**MYH16 – Putative uncharacterized protein MYH16 in Homo sapiens**

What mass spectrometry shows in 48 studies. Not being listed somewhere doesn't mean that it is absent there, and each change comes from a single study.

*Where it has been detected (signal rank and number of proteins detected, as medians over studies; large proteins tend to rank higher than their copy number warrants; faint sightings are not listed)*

- heart  no. 120 of 3200 (2 studies, 56 to 190)
- SEM cells  no. 260 of 8100 (1 study)
- anus  no. 190 of 2600 (1 study)
- tonsil  no. 180 of 2200 (1 study)
- chorionic villi  no. 320 of 1500 (1 study)
- thyroid  no. 610 of 2200 (1 study)
- left ventricle  no. 1000 of 5300 (2 studies, 430 to 1600)
- U1 cells (Homo sapiens with Human immunodeficiency virus 1)  no. 1200 of 6400 (1 study)
- cancer-associated fibroblasts  no. 1200 of 6400 (1 study)
- soleus muscle  no. 1100 of 4700 (2 studies, 230 to 2000)
- astrocytes (Homo sapiens with Severe acute respiratory syndrome coronavirus 2)  no. 1300 of 5600 (1 study)
- astrocytes  no. 1400 of 5600 (1 study)
- B cells  no. 880 of 2000 (1 study)
- MO3.13 cells  no. 850 of 1700 (1 study)
- brown adipocytes  no. 1200 of 3100 (1 study)
- T-REx-293 cells  no. 2300 of 8900 (1 study)
- astrocytes (Homo sapiens with Human immunodeficiency virus 1 with Severe acute respiratory syndrome coronavirus 2)  no. 1900 of 5600 (1 study)
- CD8+ T cells  no. 1200 of 2100 (1 study)
- SW620 cells  no. 2300 of 7900 (1 study)
- pericytes (Homo sapiens with Human immunodeficiency virus 1 with Severe acute respiratory syndrome coronavirus 2)  no. 2100 of 6500 (1 study)
- pericytes (Homo sapiens with Severe acute respiratory syndrome coronavirus 2)  no. 2200 of 6500 (1 study)
- muscle-tendon tissue  no. 1500 of 3000 (1 study)
- pericytes  no. 2300 of 6500 (1 study)
- myotubes  no. 2200 of 4800 (1 study)
- low-density neutrophils  no. 1900 of 3100 (1 study)
- hCMEC/D3 cells  no. 2000 of 3200 (1 study)
- HT-1080 cells  no. 3000 of 6500 (2 studies, 2400 to 3700)
- microglia  no. 3200 of 7200 (1 study)
- 1BR3-hTERT cells  no. 3400 of 7400 (1 study)
- cancer cell lines  no. 3400 of 6600 (1 study)
- vertebra  no. 3400 of 5700 (1 study)
- heart left ventricle  no. 3700 of 6800 (2 studies, 3300 to 4100)
- pancreatic islets  no. 3100 of 4700 (1 study)
- mesenchymal stem cells  no. 3800 of 6800 (1 study)
- OECM-1 cells  no. 4100 of 6700 (1 study)
- HepG2 cells  no. 4800 of 7800 (1 study)
- U2OS cells  no. 5000 of 7500 (2 studies, 4800 to 5100)
- head and neck squamous cell carcinoma tumor  no. 5800 of 9200 (1 study)
- MEL202 R625G-DEG cells  no. 5400 of 7900 (1 study)
- SNU-C5 cells (Homo sapiens with Escherichia coli)  no. 5900 of 9100 (1 study)
- SNU-C5 cells  no. 5500 of 8000 (1 study)

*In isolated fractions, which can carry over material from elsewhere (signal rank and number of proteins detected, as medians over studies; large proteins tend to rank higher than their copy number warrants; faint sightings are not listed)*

- T47D cells, mitochondria  no. 110 of 2100 (1 study)
- MDA-MB-231 cells, mitochondria  no. 160 of 2100 (1 study)
- MCF-12F cells, mitochondria  no. 400 of 2100 (1 study)
- HEK293T cells, microsomes  no. 1600 of 5600 (1 study)

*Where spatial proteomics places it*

- mitochondrion  Flp-In 293 cells

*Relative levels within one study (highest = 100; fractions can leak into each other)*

- T47D cells mitochondria 100, MDA-MB-231 cells mitochondria 67, MCF-12F cells mitochondria 21

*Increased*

- goblet cells vs stem cells, in goblet cells of human colon organoids grown in vitro vs stem cells of human colon organoids grown in vitro: 1.5-fold (n=3)
- PSTK knockout vs wild type, in human HT-1080 cells: 2.2-fold (n=5)
- PSTK knockout vs wild type, both treated with BSO, in human HT-1080 cells: 3.3-fold (n=5)
- day 60 vs day 5 of maturation, wild type, in human iPSC-derived cardiomyocytes: quantified only in WT day 60 flat (n=3)
- day 17 of differentiation vs day 0, in human induced pluripotent stem cells differentiated into keratinocytes in culture: 4.3-fold (n=5)
- palbociclib (7 days) vs DMSO, in serum-containing medium, in human MDA-MB-231 breast cancer cells: 1.6-fold (n=2)
- palbociclib (7 days) vs DMSO, serum-free medium for the last 24 h, in human MDA-MB-231 breast cancer cells: 1.4-fold (n=3)
- 2 days after wounding vs 1 day after wounding, in full-thickness skin biopsies from leg wounds of healthy older adults: 2.4-fold (n=14)
- 7 days after wounding vs 1 day after wounding, in full-thickness skin biopsies from leg wounds of healthy older adults: 1.6-fold (n=14)
- Sertoli cell only syndrome vs obstructive azoospermia with normal spermatogenesis, in formalin-fixed paraffin-embedded testis biopsies from men with azoospermia: 1.7-fold (n=9)

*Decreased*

- WEHI-092 (6 h) vs DMSO, in human MDA-MB-231 breast cancer cells: 2-fold (n=5)

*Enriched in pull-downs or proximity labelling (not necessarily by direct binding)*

- KRAS G12D PhastID pull-down vs no-bait control, in PhastID proximity-labeling streptavidin pull-downs from human A549 cells: 10-fold (n=3)

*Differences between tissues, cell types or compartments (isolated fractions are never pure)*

- cancer-associated fibroblasts vs cancer cell lines, in Homo sapiens: 4-fold higher (n=3)
- microsomes vs cell lysate, in human HEK293T cells expressing cleavable epitope-tagged SEC61b: 1.4-fold lower (n=3)

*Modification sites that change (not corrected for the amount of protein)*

- S842 phosphorylation (Q9H6N6): copanlisib plus subasumstat (24 h) vs vehicle control (24 h), in human pancreatic ductal adenocarcinoma cells: 1.9-fold higher (n=3)